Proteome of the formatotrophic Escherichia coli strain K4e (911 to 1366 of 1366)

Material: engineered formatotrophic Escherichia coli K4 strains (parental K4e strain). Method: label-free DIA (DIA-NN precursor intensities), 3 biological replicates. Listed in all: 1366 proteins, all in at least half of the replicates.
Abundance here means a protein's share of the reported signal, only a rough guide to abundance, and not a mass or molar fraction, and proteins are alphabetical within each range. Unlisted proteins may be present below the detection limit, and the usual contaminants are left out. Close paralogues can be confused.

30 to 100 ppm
Multidrug efflux pump subunit AcrB (acrB); Cation/acetate symporter ActP (actP); Adenosine deaminase (add); Aldehyde reductase Ahr (ahr); Anhydro-N-acetylmuramic acid kinase (anmK); L-asparaginase 1 (ansA); Shikimate dehydrogenase (aroE); Phospho-2-dehydro-3-deoxyheptonate aldolase, Trp-sensitive (aroH); Transcriptional regulatory protein BaeR (baeR); Periplasmic beta-glucosidase (bglX); Biotin sulfoxide reductase (bisC); Protein BolA (bolA); Chaperone modulatory protein CbpM (cbpM); Cyclopropane-fatty-acyl-phospholipid synthase (cfa); Colicin I receptor (cirA); Cytidylate kinase (cmk); tRNA (mo5U34)-methyltransferase (cmoB); Dephospho-CoA kinase (coaE).
Sigma factor-binding protein Crl (crl); Carbon storage regulator (csrA); Cytochrome bd-I ubiquinol oxidase subunit 2 (cydB); ATP-binding/permease protein CydC (cydC); HTH-type transcriptional regulator CysB (cysB); Serine acetyltransferase (cysE); Siroheme synthase (cysG); Sulfate adenylyltransferase subunit 1 (cysN); Diaminopimelate epimerase (dapF); Aerobic C4-dicarboxylate transport protein (dctA); Deoxyribose operon repressor (deoR); PTS-dependent dihydroxyacetone kinase, ADP-binding subunit DhaL (dhaL); D-malate dehydrogenase [decarboxylating] (dmlA); Replicative DNA helicase (dnaB); Diguanylate cyclase DosC (dosC); Dipeptide transport system permease protein DppB (dppB); Ecotin (eco); 2,3-dihydro-2,3-dihydroxybenzoate dehydrogenase (entA).
era; Iron-sulfur cluster insertion protein ErpA (erpA); Ethanolamine utilization protein EutL (eutL); 3-ketoacyl-CoA thiolase (fadA); Fatty acid oxidation complex subunit alpha (fadB); Long-chain-fatty-acid--CoA ligase (fadD); 2,4-dienoyl-CoA reductase (fadH); Fatty acid oxidation complex subunit alpha (fadJ); Long-chain fatty acid transport protein (fadL); Protein FdhE (fdhE); Fumarate and nitrate reduction regulatory protein (fnr); Dihydrofolate reductase FolM (folM); D-erythro-7,8-dihydroneopterin triphosphate epimerase (folX); Ferredoxin--NADP reductase (fpr); Multiphosphoryl transfer protein (fruB); Cell division protein FtsA (ftsA); Cell division ATP-binding protein FtsE (ftsE); Cell division protein FtsN (ftsN).
Glycine cleavage system transcriptional repressor (gcvR); Glycerol dehydrogenase (gldA); Bifunctional protein GlmU (glmU); Bifunctional uridylyltransferase/uridylyl-removing enzyme (glnD); Glutamine transport system permease protein GlnP (glnP); Glutamine transport ATP-binding protein GlnQ (glnQ); Lactoylglutathione lyase (gloA); Glycerol-3-phosphate regulon repressor (glpR); D-glycero-beta-D-manno-heptose-1,7-bisphosphate 7-phosphatase (gmhB); Guanylate kinase (gmk); Protein GnsB (gnsB); HTH-type transcriptional regulator GntR (gntR); Probable phosphoglycerate mutase GpmB (gpmB); Glutaredoxin-3 (grxC); Glutathione-binding protein GsiB (gsiB); Bifunctional glutathionylspermidine synthetase/amidase (gss); GMP reductase (guaC); Helicase IV (helD).
HIT-like protein HinT (hinT); Imidazole glycerol phosphate synthase subunit HisF (hisF); Imidazole glycerol phosphate synthase subunit HisH (hisH); Histidine biosynthesis bifunctional protein HisIE (hisI); Type I restriction enzyme EcoKI R protein (hsdR); Isoaspartyl peptidase (iaaA); Small heat shock protein IbpB (ibpB); L-threonine dehydratase biosynthetic IlvA (ilvA); Octaprenyl-diphosphate synthase (ispB); 4-diphosphocytidyl-2-C-methyl-D-erythritol kinase (ispE); 3-deoxy-D-manno-octulosonate 8-phosphate phosphatase KdsC (kdsC); Alpha-ketoglutarate permease (kgtP); Murein tetrapeptide carboxypeptidase (ldcA); LexA repressor (lexA); Prolipoprotein diacylglyceryl transferase (lgt); High-affinity branched-chain amino acid transport ATP-binding protein LivG (livG); Outer-membrane lipoprotein carrier protein (lolA); Lipoprotein-releasing system ATP-binding protein LolD (lolD).
Lon protease (lon); Lipopolysaccharide export system protein LptA (lptA); Lipopolysaccharide export system permease protein LptF (lptF); Acyl-[acyl-carrier-protein]--UDP-N-acetylglucosamine O-acyltransferase (lpxA); Autoinducer 2 kinase LsrK (lsrK); Macrolide export protein MacA (macA); Protein MalY (malY); D-methionine transport system permease protein MetI (metI); Galactose/methyl galactoside import ATP-binding protein MglA (mglA); Protein MioC (mioC); Probable phospholipid ABC transporter permease protein MlaE (mlaE); Membrane-bound lytic murein transglycosylase B (mltB); tRNA-specific 2-thiouridylase MnmA (mnmA); Cyclic pyranopterin monophosphate synthase accessory protein (moaC); UDP-N-acetylmuramate:L-alanyl-gamma-D-glutamyl-meso-diaminopimelate ligase (mpl); Periplasmic murein peptide-binding protein (mppA); Protein MraZ (mraZ); Lipid A biosynthesis (KDO)2-(lauroyl)-lipid IVA acyltransferase (msbB).
Free methionine-R-sulfoxide reductase (msrC); Protein MtfA (mtfA); G/U mismatch-specific DNA glycosylase (mug); Chromosome partition protein MukB (mukB); Chromosome partition protein MukE (mukE); UDP-N-acetylmuramate--L-alanine ligase (murC); UDP-N-acetylmuramoylalanine--D-glutamate ligase (murD); UDP-N-acetylmuramoyl-tripeptide--D-alanyl-D-alanine ligase (murF); Ribonucleotide monophosphatase NagD (nagD); Transcriptional regulator NanR (nanR); N-ethylmaleimide reductase (nemA); Oxygen-insensitive NADPH nitroreductase (nfsA); Transcriptional repressor NrdR (nrdR); NADH pyrophosphatase (nudC); NADH-quinone oxidoreductase subunit H (nuoH); NADH-quinone oxidoreductase subunit I (nuoI); DNA topoisomerase 4 subunit A (parC); Protein PhnA (phnA).
Outer membrane pore protein E (phoE); Phosphate-specific transport system accessory protein PhoU (phoU); Peptidyl-prolyl cis-trans isomerase A (ppiA); Peptidyl-prolyl cis-trans isomerase C (ppiC); Paraquat-inducible protein B (pqiB); 2-methylcitrate synthase (prpC); Phage shock protein B (pspB); Phosphate-binding protein PstS (pstS); Protease 2 (ptrB); Nitrogen regulatory protein (ptsN); N5-carboxyaminoimidazole ribonucleotide mutase (purE); Formyltetrahydrofolate deformylase (purU); Dihydroorotate dehydrogenase (quinone) (pyrD); Orotidine 5'-phosphate decarboxylase (pyrF); Uridylate kinase (pyrH); 7-cyano-7-deazaguanine synthase (queC); NADPH-dependent 7-cyano-7-deazaguanine reductase (queF); Ribosome-associated inhibitor A (raiA).
Nickel/cobalt homeostasis protein RcnB (rcnB); Phosphotransferase RcsD (rcsD); RecBCD enzyme subunit RecC (recC); dTDP-glucose 4,6-dehydratase 1 (rfbB); Pyrimidine-specific ribonucleoside hydrolase RihA (rihA); Ribosome maturation factor RimP (rimP); Ribosomal RNA large subunit methyltransferase I (rlmI); Ribosomal RNA large subunit methyltransferase K/L (rlmL); Ribosomal large subunit pseudouridine synthase B (rluB); Ribosomal large subunit pseudouridine synthase D (rluD); Ribonuclease I (rna); RNA polymerase sigma-54 factor (rpoN); RNA polymerase sigma factor RpoS (rpoS); Regulator of ribonuclease activity B (rraB); Putative ribosome biogenesis GTPase RsgA (rsgA); Ribosomal RNA small subunit methyltransferase A (rsmA); Ribosomal RNA small subunit methyltransferase B (rsmB); Ribosomal RNA small subunit methyltransferase I (rsmI).
Ribosomal RNA small subunit methyltransferase J (rsmJ); Transcriptional regulatory protein RstA (rstA); Ribosomal small subunit pseudouridine synthase A (rsuA); Holliday junction ATP-dependent DNA helicase RuvB (ruvB); Peptide transport periplasmic protein SapA (sapA); Succinate dehydrogenase cytochrome b556 subunit (sdhC); Protein-export membrane protein SecG (secG); Transcriptional regulator SlyA (slyA); SsrA-binding protein (smpB); Bifunctional (p)ppGpp synthase/hydrolase SpoT (spoT); Stationary-phase-induced ribosome-associated protein (sra); Stringent starvation protein B (sspB); DNA-binding protein StpA (stpA); Trans-aconitate 2-methyltransferase (tam); Thiazole synthase (thiG); tRNA sulfurtransferase (thiI); Thiamine-monophosphate kinase (thiL); Hydroxyethylthiazole kinase (thiM).
Protein TldD (tldD); Cytoplasmic trehalase (treF); Trk system potassium uptake protein TrkA (trkA); Trp operon repressor (trpR); Thioredoxin-2 (trxC); tRNA threonylcarbamoyladenosine biosynthesis protein TsaB (tsaB); Threonylcarbamoyl-AMP synthase (tsaC); tRNA threonylcarbamoyladenosine biosynthesis protein TsaE (tsaE); Ubiquinone biosynthesis O-methyltransferase (ubiG); Glycerophosphoryl diester phosphodiesterase (ugpQ); Universal stress protein D (uspD); DNA helicase II (uvrD); D-mannonate oxidoreductase (uxuB); Beta-1,6-galactofuranosyltransferase WbbI (wbbI); Chain length determinant protein (wzzB); Exodeoxyribonuclease 7 large subunit (xseA); Exodeoxyribonuclease 7 small subunit (xseB); D-xylose-binding periplasmic protein (xylF).
Inner membrane protein YagU (yagU); Chaperone protein YajL (yajL); Inner membrane protein YbaL (ybaL); Uncharacterized protein YbcJ (ybcJ); Uncharacterized oxidoreductase YbdH (ybdH); Methionine aminotransferase (ybdL); Esterase YbfF (ybfF); UPF0194 membrane protein YbhG (ybhG); Uncharacterized protein YcbL (ycbL); Acylphosphatase (yccX); Probable phosphatase YcdX (ycdX); Chaperone protein YcdY (ycdY); Protein YciF (yciF); Protein YciI (yciI); Uncharacterized oxidoreductase YciK (yciK); Uncharacterized HTH-type transcriptional regulator YciT (yciT); UPF0283 membrane protein YcjF (ycjF); Uncharacterized HTH-type transcriptional regulator YdcI (ydcI).
Uncharacterized protein YdcY (ydcY); Uncharacterized protein YdeI (ydeI); Esterase YdiI (ydiI); Uncharacterized protein YdiZ (ydiZ); Uncharacterized protein YeaO (yeaO); Protein YebF (yebF); Uncharacterized lipoprotein YedD (yedD); S-formylglutathione hydrolase YeiG (yeiG); Sugar phosphatase YfbT (yfbT); UPF0381 protein YfcZ (yfcZ); Uncharacterized protein YggN (yggN); Uncharacterized protein YggT (yggT); Disulfide-bond oxidoreductase YghU (yghU); Uncharacterized protein YgiM (ygiM); Uncharacterized HTH-type transcriptional regulator YhaJ (yhaJ); Uncharacterized N-acetyltransferase YhbS (yhbS); Uncharacterized protein YhbW (yhbW); Uncharacterized protein YhcM (yhcM).
Protein YhfA (yhfA); Quercetin 2,3-dioxygenase (yhhW); Inner membrane protein YhjD (yhjD); Uncharacterized HTH-type transcriptional regulator YiaG (yiaG); HTH-type transcriptional regulator YiaJ (yiaJ); Flavin mononucleotide phosphatase YigB (yigB); Putative permease YjcD (yjcD); Uncharacterized transcriptional regulator YjhU (yjhU); O-acetyl-ADP-ribose deacetylase (ymdB); 2-deoxyglucose-6-phosphate phosphatase (yniC); Esterase YpfH (ypfH); Inner membrane protein YpjD (ypjD); Uncharacterized protein YqcA (yqcA); Probable acetyl-CoA acetyltransferase (yqeF); Uncharacterized protein YqiC (yqiC); Inner membrane protein YqjE (yqjE); Transcriptional regulator YqjI (yqjI); Uncharacterized protein YraR (yraR).
Uncharacterized protein YrbA (yrbA); Protein YrdA (yrdA); Uncharacterized protein YtfB (ytfB); Uncharacterized protein YtfJ (ytfJ); Cell division protein ZipA (zipA).

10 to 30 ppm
HTH-type transcriptional repressor AllR (allR); Cytoplasmic alpha-amylase (amyA); L-arabinose isomerase (araA); Aerobic respiration control sensor protein ArcB (arcB); Protein AsmA (asmA); Vitamin B12 transporter BtuB (btuB); 3',5'-cyclic adenosine monophosphate phosphodiesterase CpdA (cpdA); Sensor protein CpxA (cpxA); Periplasmic protein CpxP (cpxP); Protein CreA (creA); Stationary phase-inducible protein CsiE (csiE); Blue copper oxidase CueO (cueO); D-serine/D-alanine/glycine transporter (cycA); Anaerobic C4-dicarboxylate transporter DcuA (dcuA); DnaA initiator-associating protein DiaA (diaA).
Chromosomal replication initiator protein DnaA (dnaA); Thiol:disulfide interchange protein DsbC (dsbC); tRNA-dihydrouridine synthase A (dusA); Enterobactin synthase component E (entE); 3-ketoacyl-CoA thiolase (fadI); Long-chain acyl-CoA thioesterase FadM (fadM); Formate dehydrogenase (fdsA); Ferrienterobactin-binding periplasmic protein (fepB); Probable formate transporter 1 (focA); Dihydrofolate reductase (folA); Bifunctional protein FolC (folC); Dihydropteroate synthase (folP); Transcriptional repressor FrmR (frmR); Ferritin-1 (ftnA); Glycine cleavage system transcriptional activator (gcvA).
Hydroxyacylglutathione hydrolase (gloB); Arabinose 5-phosphate isomerase GutQ (gutQ); Protoporphyrinogen IX dehydrogenase [menaquinone] (hemG); High frequency lysogenization protein HflD (hflD); Serine/threonine-protein kinase HipA (hipA); Flavohemoprotein (hmp); Co-chaperone protein HscB (hscB); Isoaspartyl dipeptidase (iadA); 2-C-methyl-D-erythritol 2,4-cyclodiphosphate synthase (ispF); 4-hydroxy-3-methylbut-2-enyl diphosphate reductase (ispH); Lactose operon repressor (lacI); Maltoporin (lamB); Lysine decarboxylase, constitutive (ldcC); High-affinity branched-chain amino acid transport ATP-binding protein LivF (livF); Metalloprotease LoiP (loiP).
Lipid-A-disaccharide synthase (lpxB); Probable HTH-type transcriptional regulator LrhA (lrhA); Lysine--tRNA ligase, heat inducible (lysU); Macrodomain Ter protein (matP); Alpha-galactosidase (melA); Probable phospholipid ABC transporter-binding protein MlaB (mlaB); Molybdopterin synthase sulfur carrier subunit (moaD); Molybdate-binding periplasmic protein (modA); Transcriptional repressor MprA (mprA); Mrr restriction system protein (mrr); Mechanosensitive channel MscK (mscK); Miniconductance mechanosensitive channel MscM (mscM); Peptide methionine sulfoxide reductase MsrB (msrB); UDP-N-acetylenolpyruvoylglucosamine reductase (murB); Beta-hexosaminidase (nagZ).
Nitrate/nitrite response regulator protein NarP (narP); Transcriptional activator protein NhaR (nhaR); Nickel-responsive regulator (nikR); Murein hydrolase activator NlpD (nlpD); ADP compounds hydrolase NudE (nudE); NADH-quinone oxidoreductase subunit A (nuoA); NADH-quinone oxidoreductase subunit E (nuoE); Putrescine aminotransferase (patA); CDP-diacylglycerol--glycerol-3-phosphate 3-phosphatidyltransferase (pgsA); Phosphate regulon transcriptional regulatory protein PhoB (phoB); Inhibitor of g-type lysozyme (pliG); Nicotinamide-nucleotide amidohydrolase PncC (pncC); Exopolyphosphatase (ppx); Peptide chain release factor 1 (prfA); Phosphoribosylglycinamide formyltransferase (purN).
7-carboxy-7-deazaguanine synthase (queE); DNA repair protein RadA (radA); ravA; Ribose import ATP-binding protein RbsA (rbsA); D-ribose pyranase (rbsD); Outer membrane lipoprotein RcsF (rcsF); ATP-dependent DNA helicase Rep (rep); dTDP-4-dehydrorhamnose 3,5-epimerase (rfbC); L-rhamnonate dehydratase (rhmD); 3,4-dihydroxy-2-butanone 4-phosphate synthase (ribB); Ribosomal-protein-alanine acetyltransferase (rimJ); Ribosomal RNA large subunit methyltransferase E (rlmE); Ribosomal RNA large subunit methyltransferase M (rlmM); Rare lipoprotein A (rlpA); Ribonuclease 3 (rnc).
HTH-type transcriptional regulator RpiR (rpiR); Ribosomal silencing factor RsfS (rsfS); Exodeoxyribonuclease I (sbcB); DNA gyrase inhibitor (sbmC); Spheroplast protein Y (spy); Thymidine kinase (tdk); Acyl-CoA thioesterase I (tesA); Acyl-CoA thioesterase 2 (tesB); tRNA pseudouridine synthase D (truD); Probable protein kinase UbiB (ubiB); 2-octaprenylphenol hydroxylase (ubiI); 3-octaprenyl-4-hydroxybenzoate carboxy-lyase partner protein (ubiX); Beta-glucuronidase (uidA); Uracil-DNA glycosylase (ung); Xylose isomerase (xylA).
Xylulose kinase (xylB); UPF0246 protein YaaA (yaaA); Uncharacterized HTH-type transcriptional regulator YafC (yafC); Uncharacterized protein YaiA (yaiA); UPF0345 protein YaiE (yaiE); Endoribonuclease YbeY (ybeY); Pyridoxal phosphate phosphatase YbhA (ybhA); UPF0098 protein YbhB (ybhB); Putative Lon protease homolog (ycbZ); Inner membrane protein YccF (yccF); Uncharacterized protein YceD (yceD); Protein YceI (yceI); Uncharacterized protein YcgB (ycgB); Uncharacterized protein YcgM (ycgM); L-Ala-D/L-Glu epimerase (ycjG).
Uncharacterized protein YddH (yddH); Uncharacterized sulfatase YdeN (ydeN); Uncharacterized protein YebT (yebT); Protein YecM (yecM); Probable transcriptional regulatory protein YeeN (yeeN); Uncharacterized HTH-type transcriptional regulator YeiE (yeiE); NMN amidohydrolase-like protein YfaY (yfaY); Uncharacterized Nudix hydrolase YfcD (yfcD); Uncharacterized protein YfeY (yfeY); Uncharacterized protein YffS (yffS); UPF0149 protein YgfB (ygfB); UPF0441 protein YgiB (ygiB); Uncharacterized protein YhcO (yhcO); Sugar phosphatase YidA (yidA); Der GTPase-activating protein YihI (yihI).
Uncharacterized protein YiiD (yiiD); Uncharacterized protein YjaG (yjaG); Uncharacterized GTP-binding protein YjiA (yjiA); Probable pyridine nucleotide-disulfide oxidoreductase YkgC (ykgC); UPF0482 protein YnfB (ynfB); Uncharacterized protein YodD (yodD); Acetyltransferase YpeA (ypeA); UPF0301 protein YqgE (yqgE); Putative membrane protein IgaA homolog (yrfF); Cell division protein ZapD (zapD).

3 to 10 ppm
Class B acid phosphatase (aphA); Periplasmic AppA protein (appA); ATP synthase subunit a (atpB); ATP synthase epsilon chain (atpC); NAD/NADP-dependent betaine aldehyde dehydrogenase (betB); Transcriptional regulatory protein CusR (cusR); HTH-type transcriptional regulator DicA (dicA); 1-deoxy-D-xylulose 5-phosphate reductoisomerase (dxr); Ethanolamine ammonia-lyase light chain (eutC); Glutathione import ATP-binding protein GsiA (gsiA); HTH-type transcriptional regulator HexR (hexR); Type I restriction enzyme EcoKI M protein (hsdM); L-2-hydroxyglutarate oxidase LhgO (lhgO); High-affinity branched-chain amino acid transport system permease protein LivM (livM); Lipoate-protein ligase A (lplA); Septum site-determining protein MinC (minC); Homocysteine S-methyltransferase (mmuM); Transcriptional regulator MntR (mntR); Transcriptional regulator ModE (modE); Putative molybdenum transport ATP-binding protein ModF (modF); N-acetylmuramic acid 6-phosphate etherase (murQ); DNA mismatch repair protein MutL (mutL); Putative N-acetylmannosamine-6-phosphate 2-epimerase (nanE); NADH-quinone oxidoreductase subunit L (nuoL); 1-acyl-sn-glycerol-3-phosphate acyltransferase (plsC); Putrescine transport ATP-binding protein PotG (potG); Primosomal protein N' (priA).
Probable phosphoribulokinase (prkB); Phosphate import ATP-binding protein PstB (pstB); Ribokinase (rbsK); Ribosomal large subunit pseudouridine synthase C (rluC); Nucleoid occlusion factor SlmA (slmA); Spermidine N(1)-acetyltransferase (speG); Protein TolQ (tolQ); HTH-type transcriptional regulator TreR (treR); Uridine kinase (udk); Uncharacterized protein YbdF (ybdF); Uncharacterized protein YbgF (ybgF); Uncharacterized protein YbhP (ybhP); Probable L,D-transpeptidase YcbB (ycbB); Protein YciN (yciN); Inner membrane amino-acid ABC transporter permease protein YecS (yecS); UPF0394 inner membrane protein YedE (yedE); UPF0053 protein YegH (yegH); Uncharacterized protein YhfK (yhfK); Uncharacterized protein YidR (yidR); Inner membrane protein YjcH (yjcH); Uncharacterized protein YjeI (yjeI); Uncharacterized N-acetyltransferase YjgM (yjgM); Uncharacterized protein YjiN (yjiN); Uncharacterized protein YpfJ (ypfJ); Zinc uptake regulation protein (zur).

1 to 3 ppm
Signal transduction protein PmrD (pmrD); Transcriptional regulatory protein UhpA (uhpA).